## LOC100510930, Tubulin alpha chain, Sus scrofa [A0A288CFV7]

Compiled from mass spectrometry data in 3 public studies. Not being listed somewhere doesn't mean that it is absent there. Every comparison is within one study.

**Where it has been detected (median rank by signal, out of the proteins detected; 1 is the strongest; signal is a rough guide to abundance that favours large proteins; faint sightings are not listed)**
- oocytes | no. 210 of 1700 (1 study)
- pancreas | no. 2500 of 6000 (1 study)

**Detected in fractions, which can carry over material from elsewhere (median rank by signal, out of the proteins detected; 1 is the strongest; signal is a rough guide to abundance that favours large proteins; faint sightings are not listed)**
- seminal plasma, extracellular vesicles | no. 360 of 1700 (1 study)